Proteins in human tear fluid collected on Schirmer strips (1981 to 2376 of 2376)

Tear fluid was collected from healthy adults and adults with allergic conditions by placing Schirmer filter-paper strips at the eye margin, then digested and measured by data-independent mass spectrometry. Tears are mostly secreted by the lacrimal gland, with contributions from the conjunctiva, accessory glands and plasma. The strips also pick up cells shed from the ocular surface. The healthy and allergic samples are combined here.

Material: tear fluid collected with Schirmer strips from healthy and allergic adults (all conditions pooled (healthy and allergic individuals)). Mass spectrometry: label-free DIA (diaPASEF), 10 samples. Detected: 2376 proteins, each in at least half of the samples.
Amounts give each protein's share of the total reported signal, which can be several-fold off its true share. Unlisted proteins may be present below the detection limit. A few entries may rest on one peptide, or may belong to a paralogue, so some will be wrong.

TARDBP [Q13148]: 14 ppm, seen in 7 of 10; CANX [P27824]: 14 ppm, seen in 7 of 10; NCK1 [P16333]: 14 ppm, seen in 8 of 10; DPYSL3 [Q14195]: 14 ppm, seen in 6 of 10; CYTH2 [Q99418]: 14 ppm, seen in 5 of 10; SCARB2 [Q14108]: 13 ppm, seen in 6 of 10; APOL1 [O14791]: 13 ppm, seen in 9 of 10; SMAD2 [Q15796]: 13 ppm, seen in 9 of 10; RPS6KA1 [Q15418]: 13 ppm, seen in 9 of 10; HUWE1 [Q7Z6Z7]: 13 ppm, seen in 6 of 10; GNA11 [P29992]: 13 ppm, seen in 8 of 10; RPL10 [P27635]: 13 ppm, seen in 6 of 10; NAPG [Q99747]: 13 ppm; PLEKHA1 [Q9HB21]: 13 ppm, seen in 9 of 10; IDI1 [Q13907]: 13 ppm, seen in 7 of 10; ACTR10 [Q9NZ32]: 13 ppm, seen in 7 of 10; BSG [P35613]: 13 ppm, seen in 5 of 10; ARMC1 [Q9NVT9]: 13 ppm, seen in 6 of 10.
ABR [Q12979]: 13 ppm; SLC15A2 [Q16348]: 13 ppm, seen in 8 of 10; ENPP3 [O14638]: 13 ppm, seen in 9 of 10; RPL35 [P42766]: 13 ppm, seen in 7 of 10; NMRAL1 [Q9HBL8]: 13 ppm, seen in 8 of 10; PVR [P15151]: 13 ppm, seen in 8 of 10; IGLV7-43 [P04211]: 13 ppm, seen in 7 of 10; OGFR [Q9NZT2]: 13 ppm; TAOK3 [Q9H2K8]: 13 ppm; ATG16L1 [Q676U5]: 13 ppm, seen in 5 of 10; ZPR1 [O75312]: 13 ppm, seen in 8 of 10; UBE2R2 [Q712K3]: 13 ppm, seen in 6 of 10; NUB1 [Q9Y5A7]: 13 ppm; CRNN [Q9UBG3]: 13 ppm, seen in 8 of 10; ARRDC1 [Q8N5I2]: 13 ppm, seen in 7 of 10; GLIPR2 [Q9H4G4]: 13 ppm, seen in 7 of 10; ACADM [P11310]: 13 ppm, seen in 5 of 10; CFP [P27918]: 13 ppm, seen in 8 of 10.
RRAS2 [P62070]: 13 ppm, seen in 5 of 10; PLEC [Q15149]: 13 ppm, seen in 7 of 10; FAHD2A [Q96GK7]: 13 ppm, seen in 8 of 10; KLK6 [Q92876]: 13 ppm, seen in 7 of 10; GCLM [P48507]: 13 ppm, seen in 8 of 10; ANKRD13A [Q8IZ07]: 13 ppm, seen in 7 of 10; CMAS [Q8NFW8]: 13 ppm, seen in 5 of 10; FLNA [P21333]: 12 ppm, seen in 6 of 10; KHSRP [Q92945]: 12 ppm, seen in 6 of 10; SPTBN2 [O15020]: 12 ppm, seen in 8 of 10; CUL4A [Q13619]: 12 ppm, seen in 8 of 10; LRATD2 [Q96KN1]: 12 ppm, seen in 8 of 10; HRNR [Q86YZ3]: 12 ppm; CDKN2C [P42773]: 12 ppm, seen in 7 of 10; THTPA [Q9BU02]: 12 ppm, seen in 7 of 10; IDS [P22304]: 12 ppm; EIF2B5 [Q13144]: 12 ppm, seen in 8 of 10; EEF2K [O00418]: 12 ppm, seen in 5 of 10.
RMDN3 [Q96TC7]: 12 ppm, seen in 6 of 10; IGFBP2 [P18065]: 12 ppm, seen in 8 of 10; BCL2L15 [Q5TBC7]: 12 ppm, seen in 5 of 10; CLDN3 [O15551]: 12 ppm, seen in 5 of 10; STUB1 [Q9UNE7]: 12 ppm, seen in 9 of 10; OGA [O60502]: 12 ppm, seen in 8 of 10; CCDC25 [Q86WR0]: 12 ppm, seen in 5 of 10; NAA15 [Q9BXJ9]: 12 ppm, seen in 6 of 10; PROS1 [P07225]: 12 ppm, seen in 8 of 10; LAMTOR3 [Q9UHA4]: 12 ppm, seen in 9 of 10; PIR [O00625]: 12 ppm, seen in 8 of 10; EIF3M [Q7L2H7]: 12 ppm, seen in 6 of 10; DRG2 [P55039]: 12 ppm; GALK2 [Q01415]: 12 ppm, seen in 8 of 10; IDH3A [P50213]: 12 ppm, seen in 6 of 10; AP2S1 [P53680]: 12 ppm, seen in 8 of 10; PPP1R11 [O60927]: 12 ppm, seen in 6 of 10; DSC3 [Q14574]: 12 ppm, seen in 7 of 10.
HMGN1 [P05114]: 12 ppm, seen in 7 of 10; ENTPD6 [O75354]: 12 ppm, seen in 8 of 10; CAD [P27708]: 12 ppm, seen in 9 of 10; CBFB [Q13951]: 12 ppm, seen in 6 of 10; C1QBP [Q07021]: 12 ppm, seen in 6 of 10; KRAS [P01116]: 11 ppm, seen in 5 of 10; SNRPB [P14678]: 11 ppm, seen in 6 of 10; VPS4A [Q9UN37]: 11 ppm, seen in 8 of 10; DYNC1LI2 [O43237]: 11 ppm, seen in 8 of 10; MOB2 [Q70IA6]: 11 ppm, seen in 5 of 10; LSM8 [O95777]: 11 ppm, seen in 6 of 10; DDX60 [Q8IY21]: 11 ppm, seen in 7 of 10; CST6 [Q15828]: 11 ppm, seen in 7 of 10; PPP4R1 [Q8TF05]: 11 ppm, seen in 9 of 10; FLG [P20930]: 11 ppm, seen in 6 of 10; TSKU [Q8WUA8]: 11 ppm, seen in 8 of 10; NECAP1 [Q8NC96]: 11 ppm, seen in 6 of 10; FCGBP [Q9Y6R7]: 11 ppm, seen in 7 of 10.
BAIAP2 [Q9UQB8]: 11 ppm, seen in 6 of 10; ATXN7L3B [Q96GX2]: 11 ppm, seen in 7 of 10; ERAP2 [Q6P179]: 11 ppm, seen in 5 of 10; DYNLT3 [P51808]: 11 ppm, seen in 7 of 10; PPP2R5A [Q15172]: 11 ppm, seen in 5 of 10; AKT1S1 [Q96B36]: 11 ppm, seen in 6 of 10; KCTD12 [Q96CX2]: 11 ppm, seen in 6 of 10; METRN [Q9UJH8]: 11 ppm, seen in 6 of 10; DHX9 [Q08211]: 11 ppm, seen in 6 of 10; SPRR2A [P35326]: 11 ppm, seen in 7 of 10; MINDY3 [Q9H8M7]: 11 ppm, seen in 7 of 10; RPL34 [P49207]: 11 ppm, seen in 5 of 10; GATD1 [Q8NB37]: 11 ppm, seen in 6 of 10; MLPH [Q9BV36]: 11 ppm, seen in 9 of 10; NPLOC4 [Q8TAT6]: 11 ppm, seen in 8 of 10; MAP2K4 [P45985]: 11 ppm, seen in 8 of 10; RHOG [P84095]: 11 ppm, seen in 9 of 10; CSNK2A2 [P19784]: 11 ppm, seen in 6 of 10.
SRM [P19623]: 11 ppm, seen in 7 of 10; BUB3 [O43684]: 11 ppm, seen in 5 of 10; TTC1 [Q99614]: 10 ppm, seen in 6 of 10; NECTIN4 [Q96NY8]: 10 ppm, seen in 7 of 10; LSM6 [P62312]: 10 ppm, seen in 6 of 10; UBE2Z [Q9H832]: 10 ppm, seen in 7 of 10; CCDC43 [Q96MW1]: 10 ppm, seen in 5 of 10; ATP6V1F [Q16864]: 10 ppm, seen in 9 of 10; WDR13 [Q9H1Z4]: 10 ppm, seen in 5 of 10; TBCD [Q9BTW9]: 10 ppm; TJP3 [O95049]: 10 ppm, seen in 8 of 10; SCP2 [P22307]: 10 ppm, seen in 8 of 10; DHX15 [O43143]: 10 ppm, seen in 6 of 10; ENO2 [P09104]: 10 ppm, seen in 5 of 10; DOHH [Q9BU89]: 10 ppm, seen in 9 of 10; KLK10 [O43240]: 10 ppm, seen in 8 of 10; CLIC2 [O15247]: 10 ppm, seen in 5 of 10; NEDD8 [Q15843]: 10 ppm, seen in 7 of 10.
ABHD11 [Q8NFV4]: 10 ppm, seen in 5 of 10; IGBP1 [P78318]: 10 ppm, seen in 6 of 10; GPM6B [Q13491]: 10 ppm, seen in 7 of 10; BMP3 [P12645]: 10 ppm, seen in 8 of 10; TRAPPC5 [Q8IUR0]: 10 ppm, seen in 5 of 10; MAP1S [Q66K74]: 10 ppm, seen in 6 of 10; NAA10 [P41227]: 10 ppm, seen in 7 of 10; BANF1 [O75531]: 10 ppm, seen in 8 of 10; CLIC5 [Q9NZA1]: 9.9 ppm, seen in 6 of 10; PLEKHF2 [Q9H8W4]: 9.9 ppm, seen in 8 of 10; IGFBP4 [P22692]: 9.9 ppm, seen in 6 of 10; CHST14 [Q8NCH0]: 9.8 ppm, seen in 5 of 10; RIDA [P52758]: 9.8 ppm, seen in 6 of 10; PCDHGA11 [Q9Y5H2]: 9.8 ppm, seen in 5 of 10; CASP10 [Q92851]: 9.8 ppm, seen in 7 of 10; ST3GAL4 [Q11206]: 9.8 ppm, seen in 6 of 10; HSPBP1 [Q9NZL4]: 9.7 ppm, seen in 8 of 10; APOF [Q13790]: 9.7 ppm, seen in 5 of 10.
SERPINB10 [P48595]: 9.7 ppm, seen in 5 of 10; NT5E [P21589]: 9.7 ppm, seen in 9 of 10; TFG [Q92734]: 9.7 ppm, seen in 6 of 10; LZIC [Q8WZA0]: 9.7 ppm, seen in 7 of 10; TIAL1 [Q01085]: 9.7 ppm, seen in 7 of 10; DCAF8 [Q5TAQ9]: 9.6 ppm, seen in 9 of 10; GRIPAP1 [Q4V328]: 9.6 ppm, seen in 5 of 10; ELP3 [Q9H9T3]: 9.6 ppm, seen in 7 of 10; NCSTN [Q92542]: 9.5 ppm, seen in 6 of 10; ABHD14A [Q9BUJ0]: 9.5 ppm, seen in 6 of 10; MOCS2 [O96007]: 9.5 ppm, seen in 6 of 10; MAPK9 [P45984]: 9.4 ppm, seen in 7 of 10; PURB [Q96QR8]: 9.4 ppm, seen in 6 of 10; UBE2V2 [Q15819]: 9.4 ppm, seen in 5 of 10; PPP2R5E [Q16537]: 9.4 ppm, seen in 7 of 10; SF3B2 [Q13435]: 9.3 ppm, seen in 5 of 10; RCC1 [P18754]: 9.3 ppm, seen in 7 of 10; ACYP1 [P07311]: 9.3 ppm, seen in 8 of 10.
FAF1 [Q9UNN5]: 9.2 ppm, seen in 7 of 10; STXBP3 [O00186]: 9.2 ppm, seen in 8 of 10; CASP8 [Q14790]: 9.1 ppm, seen in 6 of 10; RBBP4 [Q09028]: 9 ppm, seen in 5 of 10; HPCAL1 [P37235]: 9 ppm, seen in 7 of 10; DPP9 [Q86TI2]: 8.9 ppm, seen in 6 of 10; FHL1 [Q13642]: 8.9 ppm, seen in 7 of 10; HSD17B8 [Q92506]: 8.9 ppm, seen in 6 of 10; STAT3 [P40763]: 8.9 ppm, seen in 6 of 10; IFITM1 [P13164]: 8.9 ppm, seen in 5 of 10; NIPSNAP3A [Q9UFN0]: 8.8 ppm, seen in 5 of 10; DCTN6 [O00399]: 8.8 ppm, seen in 6 of 10; ZBTB8OS [Q8IWT0]: 8.8 ppm, seen in 7 of 10; SAA2 [P0DJI9]: 8.8 ppm, seen in 7 of 10; CSNK1A1 [P48729]: 8.7 ppm, seen in 5 of 10; LBP [P18428]: 8.7 ppm, seen in 7 of 10; RSU1 [Q15404]: 8.7 ppm, seen in 8 of 10; RAB35 [Q15286]: 8.7 ppm, seen in 6 of 10.
LRPAP1 [P30533]: 8.7 ppm, seen in 8 of 10; SPAG9 [O60271]: 8.7 ppm, seen in 7 of 10; DIAPH2 [O60879]: 8.6 ppm, seen in 5 of 10; CAMK2G [Q13555]: 8.6 ppm, seen in 6 of 10; CHST1 [O43916]: 8.6 ppm, seen in 7 of 10; ENPP4 [Q9Y6X5]: 8.6 ppm, seen in 8 of 10; EIF3J [O75822]: 8.6 ppm, seen in 5 of 10; SNRPD2 [P62316]: 8.6 ppm, seen in 5 of 10; NFKB2 [Q00653]: 8.6 ppm, seen in 8 of 10; CERT1 [Q9Y5P4]: 8.5 ppm, seen in 7 of 10; GMPR [P36959]: 8.5 ppm, seen in 6 of 10; LRRFIP2 [Q9Y608]: 8.5 ppm, seen in 6 of 10; CXorf38 [Q8TB03]: 8.5 ppm, seen in 8 of 10; HMGB3 [O15347]: 8.5 ppm, seen in 5 of 10; LUC7L2 [Q9Y383]: 8.5 ppm, seen in 6 of 10; GNL1 [P36915]: 8.5 ppm, seen in 8 of 10; SEMG2 [Q02383]: 8.5 ppm, seen in 5 of 10; SEPHS1 [P49903]: 8.5 ppm, seen in 5 of 10.
MAN2A2 [P49641]: 8.4 ppm, seen in 6 of 10; BZW2 [Q9Y6E2]: 8.4 ppm, seen in 7 of 10; UBE2F [Q969M7]: 8.4 ppm, seen in 6 of 10; HSPA14 [Q0VDF9]: 8.4 ppm, seen in 7 of 10; SH3KBP1 [Q96B97]: 8.3 ppm, seen in 7 of 10; POF1B [Q8WVV4]: 8.3 ppm, seen in 7 of 10; FAM98C [Q17RN3]: 8.3 ppm, seen in 6 of 10; SKIC8 [Q9GZS3]: 8.2 ppm, seen in 5 of 10; C4BPB [P20851]: 8.2 ppm, seen in 5 of 10; FHIT [P49789]: 8.2 ppm, seen in 8 of 10; NECAP2 [Q9NVZ3]: 8.2 ppm, seen in 5 of 10; CUL1 [Q13616]: 8.2 ppm, seen in 6 of 10; NEO1 [Q92859]: 8.2 ppm, seen in 6 of 10; HSPA4L [O95757]: 8.1 ppm, seen in 7 of 10; ABHD10 [Q9NUJ1]: 8.1 ppm, seen in 5 of 10; GMPS [P49915]: 8.1 ppm, seen in 6 of 10; CD58 [P19256]: 8.1 ppm, seen in 7 of 10; SEPTIN6 [Q14141]: 8.1 ppm, seen in 7 of 10.
OARD1 [Q9Y530]: 8.1 ppm, seen in 5 of 10; MMP8 [P22894]: 8 ppm, seen in 7 of 10; THOC3 [Q96J01]: 8 ppm, seen in 6 of 10; PRADC1 [Q9BSG0]: 8 ppm, seen in 7 of 10; OXR1 [Q8N573]: 8 ppm, seen in 6 of 10; OXCT1 [P55809]: 8 ppm, seen in 5 of 10; SQSTM1 [Q13501]: 7.9 ppm, seen in 6 of 10; ACAP2 [Q15057]: 7.9 ppm, seen in 6 of 10; OBP2B [Q9NPH6]: 7.9 ppm, seen in 5 of 10; HERC4 [Q5GLZ8]: 7.9 ppm, seen in 7 of 10; HLA-DRB1 [P01911]: 7.8 ppm, seen in 6 of 10; KRT77 [Q7Z794]: 7.8 ppm, seen in 6 of 10; RABEP2 [Q9H5N1]: 7.8 ppm, seen in 6 of 10; FXR2 [P51116]: 7.8 ppm, seen in 7 of 10; GPCPD1 [Q9NPB8]: 7.8 ppm, seen in 7 of 10; LCAT [P04180]: 7.7 ppm, seen in 7 of 10; NUBP2 [Q9Y5Y2]: 7.7 ppm, seen in 5 of 10; CDA [P32320]: 7.7 ppm, seen in 5 of 10.
OSBPL1A [Q9BXW6]: 7.7 ppm, seen in 9 of 10; CDC42BPB [Q9Y5S2]: 7.7 ppm, seen in 5 of 10; VAMP8 [Q9BV40]: 7.7 ppm, seen in 6 of 10; KHDRBS1 [Q07666]: 7.7 ppm, seen in 5 of 10; PPP2R5D [Q14738]: 7.7 ppm, seen in 8 of 10; ATP5PO [P48047]: 7.7 ppm, seen in 5 of 10; NR2C2AP [Q86WQ0]: 7.7 ppm, seen in 6 of 10; TAB1 [Q15750]: 7.7 ppm, seen in 5 of 10; AP3M1 [Q9Y2T2]: 7.6 ppm, seen in 8 of 10; SCAMP2 [O15127]: 7.6 ppm, seen in 7 of 10; SMAP [O00193]: 7.6 ppm, seen in 7 of 10; WDFY1 [Q8IWB7]: 7.5 ppm, seen in 7 of 10; RPL9 [P32969]: 7.5 ppm, seen in 5 of 10; SEC23A [Q15436]: 7.5 ppm, seen in 5 of 10; PKP1 [Q13835]: 7.5 ppm, seen in 5 of 10; ADGRG1 [Q9Y653]: 7.5 ppm, seen in 7 of 10; HADHB [P55084]: 7.4 ppm, seen in 6 of 10; STIM1 [Q13586]: 7.4 ppm, seen in 7 of 10.
CTNNB1 [P35222]: 7.4 ppm, seen in 6 of 10; GAN [Q9H2C0]: 7.4 ppm, seen in 5 of 10; RPS13 [P62277]: 7.4 ppm, seen in 5 of 10; KRT80 [Q6KB66]: 7.3 ppm, seen in 7 of 10; BPI [P17213]: 7.3 ppm, seen in 6 of 10; TBCC [Q15814]: 7.3 ppm, seen in 6 of 10; COPZ1 [P61923]: 7.2 ppm, seen in 8 of 10; GGACT [Q9BVM4]: 7.2 ppm, seen in 5 of 10; IGLV2-8 [P01709]: 7.2 ppm, seen in 5 of 10; IL6ST [P40189]: 7.2 ppm, seen in 6 of 10; SLC5A8 [Q8N695]: 7.1 ppm, seen in 6 of 10; SUCLA2 [Q9P2R7]: 7.1 ppm, seen in 5 of 10; SEC24A [O95486]: 7.1 ppm, seen in 6 of 10; PABPC4 [Q13310]: 7.1 ppm, seen in 5 of 10; TOR2A [Q5JU69]: 7.1 ppm, seen in 7 of 10; HNRNPA0 [Q13151]: 7 ppm, seen in 5 of 10; RPN2 [P04844]: 6.9 ppm, seen in 8 of 10; RALY [Q9UKM9]: 6.9 ppm, seen in 5 of 10.
IPO9 [Q96P70]: 6.8 ppm, seen in 6 of 10; DNAJC7 [Q99615]: 6.8 ppm, seen in 7 of 10; RPL37A [P61513]: 6.8 ppm, seen in 5 of 10; CHP1 [Q99653]: 6.8 ppm, seen in 5 of 10; PICALM [Q13492]: 6.7 ppm, seen in 6 of 10; SEPTIN10 [Q9P0V9]: 6.7 ppm, seen in 6 of 10; RNF114 [Q9Y508]: 6.7 ppm, seen in 6 of 10; INPP4B [O15327]: 6.6 ppm, seen in 6 of 10; BAG5 [Q9UL15]: 6.6 ppm, seen in 6 of 10; GDF5 [P43026]: 6.6 ppm, seen in 6 of 10; RAB8B [Q92930]: 6.6 ppm, seen in 6 of 10; PKP3 [Q9Y446]: 6.5 ppm, seen in 7 of 10; NBL1 [P41271]: 6.5 ppm, seen in 7 of 10; PON2 [Q15165]: 6.5 ppm, seen in 5 of 10; PPP1R13L [Q8WUF5]: 6.4 ppm, seen in 5 of 10; ARIH1 [Q9Y4X5]: 6.4 ppm, seen in 6 of 10; EML3 [Q32P44]: 6.4 ppm, seen in 5 of 10; ITCH [Q96J02]: 6.4 ppm, seen in 6 of 10.
RPL36A [P83881]: 6.3 ppm, seen in 5 of 10; SPRING1 [Q9H741]: 6.3 ppm, seen in 6 of 10; ADD1 [P35611]: 6.3 ppm, seen in 5 of 10; C6orf132 [Q5T0Z8]: 6.3 ppm, seen in 5 of 10; MISP [Q8IVT2]: 6.2 ppm, seen in 5 of 10; PLEKHA2 [Q9HB19]: 6.2 ppm, seen in 6 of 10; CTSV [O60911]: 6.2 ppm, seen in 5 of 10; ENPP1 [P22413]: 6.2 ppm, seen in 6 of 10; DYNC1LI1 [Q9Y6G9]: 6.2 ppm, seen in 6 of 10; RP2 [O75695]: 6.2 ppm, seen in 6 of 10; XYLB [O75191]: 6.2 ppm, seen in 7 of 10; MAN1B1 [Q9UKM7]: 6.2 ppm, seen in 5 of 10; EGFR [P00533]: 6.2 ppm, seen in 7 of 10; DDX23 [Q9BUQ8]: 6.1 ppm, seen in 5 of 10; IFIT5 [Q13325]: 6.1 ppm, seen in 6 of 10; SLC25A3 [Q00325]: 6.1 ppm, seen in 6 of 10; VEGFC [P49767]: 6.1 ppm, seen in 6 of 10; TOMM34 [Q15785]: 6.1 ppm, seen in 6 of 10.
MGAT2 [Q10469]: 6 ppm, seen in 5 of 10; H1-10 [Q92522]: 6 ppm, seen in 6 of 10; BASP1 [P80723]: 5.9 ppm, seen in 5 of 10; CAPN7 [Q9Y6W3]: 5.9 ppm, seen in 5 of 10; GOPC [Q9HD26]: 5.8 ppm, seen in 6 of 10; LARS1 [Q9P2J5]: 5.8 ppm, seen in 5 of 10; MAN1A2 [O60476]: 5.7 ppm, seen in 5 of 10; MME [P08473]: 5.7 ppm, seen in 5 of 10; NDRG3 [Q9UGV2]: 5.7 ppm, seen in 5 of 10; CARMIL1 [Q5VZK9]: 5.7 ppm, seen in 5 of 10; PSPH [P78330]: 5.7 ppm, seen in 5 of 10; SNAP29 [O95721]: 5.7 ppm, seen in 5 of 10; ECPAS [Q5VYK3]: 5.7 ppm, seen in 6 of 10; ASRGL1 [Q7L266]: 5.6 ppm, seen in 5 of 10; CCL19 [Q99731]: 5.6 ppm, seen in 6 of 10; SYTL4 [Q96C24]: 5.6 ppm, seen in 5 of 10; AP1M1 [Q9BXS5]: 5.6 ppm, seen in 6 of 10; PPM1H [Q9ULR3]: 5.6 ppm, seen in 5 of 10.
SIRT5 [Q9NXA8]: 5.5 ppm, seen in 5 of 10; HECTD3 [Q5T447]: 5.5 ppm, seen in 6 of 10; DUT [P33316]: 5.4 ppm, seen in 6 of 10; TGOLN2 [O43493]: 5.4 ppm, seen in 9 of 10; ATG4B [Q9Y4P1]: 5.4 ppm, seen in 5 of 10; PGK2 [P07205]: 5.4 ppm, seen in 5 of 10; SENP8 [Q96LD8]: 5.4 ppm, seen in 6 of 10; LY96 [Q9Y6Y9]: 5.4 ppm, seen in 5 of 10; TBC1D2 [Q9BYX2]: 5.3 ppm, seen in 5 of 10; DKC1 [O60832]: 5.2 ppm, seen in 5 of 10; ILK [Q13418]: 5.2 ppm, seen in 7 of 10; EPHA7 [Q15375]: 5.1 ppm, seen in 6 of 10; BCKDHA [P12694]: 5.1 ppm, seen in 6 of 10; BTF3L4 [Q96K17]: 5.1 ppm, seen in 5 of 10; TMED4 [Q7Z7H5]: 5.1 ppm, seen in 5 of 10; TMEM63A [O94886]: 5 ppm, seen in 7 of 10; LRRC59 [Q96AG4]: 5 ppm, seen in 6 of 10; MCCC2 [Q9HCC0]: 5 ppm, seen in 5 of 10.
RABGAP1 [Q9Y3P9]: 5 ppm, seen in 5 of 10; LRBA [P50851]: 5 ppm, seen in 6 of 10; FNBP1 [Q96RU3]: 4.8 ppm, seen in 5 of 10; KTN1 [Q86UP2]: 4.7 ppm, seen in 5 of 10; PCDHGC3 [Q9UN70]: 4.7 ppm, seen in 6 of 10; WASHC3 [Q9Y3C0]: 4.7 ppm, seen in 5 of 10; MARK2 [Q7KZI7]: 4.7 ppm, seen in 6 of 10; CNDP1 [Q96KN2]: 4.6 ppm, seen in 5 of 10; RETN [Q9HD89]: 4.6 ppm, seen in 5 of 10; EDF1 [O60869]: 4.6 ppm, seen in 5 of 10; GABARAP [O95166]: 4.6 ppm, seen in 5 of 10; PCDHGB7 [Q9Y5F8]: 4.5 ppm, seen in 6 of 10; FIS1 [Q9Y3D6]: 4.5 ppm, seen in 6 of 10; NHSL3 [Q9P206]: 4.5 ppm, seen in 5 of 10; IGLV5-39 [A0A0G2JS06]: 4.5 ppm, seen in 5 of 10; ARHGEF1 [Q92888]: 4.5 ppm, seen in 5 of 10; AGFG2 [O95081]: 4.4 ppm, seen in 7 of 10; SORL1 [Q92673]: 4.4 ppm, seen in 5 of 10.
GALNS [P34059]: 4.4 ppm, seen in 5 of 10; DNM1L [O00429]: 4.4 ppm, seen in 5 of 10; GIGYF2 [Q6Y7W6]: 4.4 ppm, seen in 5 of 10; PRKCB [P05771]: 4.3 ppm, seen in 5 of 10; SORBS2 [O94875]: 4.3 ppm, seen in 6 of 10; UBA2 [Q9UBT2]: 4.3 ppm, seen in 5 of 10; EIF5B [O60841]: 4.2 ppm, seen in 7 of 10; DAPP1 [Q9UN19]: 4.2 ppm, seen in 5 of 10; EPN2 [O95208]: 4.1 ppm, seen in 6 of 10; VAC14 [Q08AM6]: 4 ppm, seen in 5 of 10; EIF4G2 [P78344]: 4 ppm, seen in 5 of 10; SLC44A2 [Q8IWA5]: 4 ppm, seen in 5 of 10; SEMA4B [Q9NPR2]: 3.9 ppm, seen in 6 of 10; SPAG1 [Q07617]: 3.8 ppm, seen in 5 of 10; IFIH1 [Q9BYX4]: 3.8 ppm, seen in 7 of 10; NCALD [P61601]: 3.8 ppm, seen in 6 of 10; VPS16 [Q9H269]: 3.8 ppm, seen in 6 of 10; NUDT15 [Q9NV35]: 3.8 ppm, seen in 5 of 10.
SERPINH1 [P50454]: 3.7 ppm, seen in 5 of 10; TBL1XR1 [Q9BZK7]: 3.7 ppm, seen in 6 of 10; CPN1 [P15169]: 3.5 ppm, seen in 6 of 10; EIF4A3 [P38919]: 3.4 ppm, seen in 6 of 10; TXNDC9 [O14530]: 3.4 ppm, seen in 6 of 10; CAMP [P49913]: 3.3 ppm, seen in 5 of 10; LYSMD2 [Q8IV50]: 3.3 ppm, seen in 5 of 10; EIF2B3 [Q9NR50]: 3.3 ppm, seen in 5 of 10; COMMD3 [Q9UBI1]: 3.1 ppm, seen in 5 of 10; EPS8 [Q12929]: 3 ppm, seen in 6 of 10; TMPRSS2 [O15393]: 2.9 ppm, seen in 6 of 10; SLITRK5 [O94991]: 2.8 ppm, seen in 5 of 10; ISOC2 [Q96AB3]: 2.8 ppm, seen in 5 of 10; PLCG2 [P16885]: 2.7 ppm, seen in 5 of 10; RWDD1 [Q9H446]: 2.4 ppm, seen in 5 of 10; TCAF1 [Q9Y4C2]: 2.1 ppm, seen in 5 of 10; GSK3B [P49841]: 2 ppm, seen in 5 of 10; FCRL5 [Q96RD9]: 1.8 ppm, seen in 5 of 10.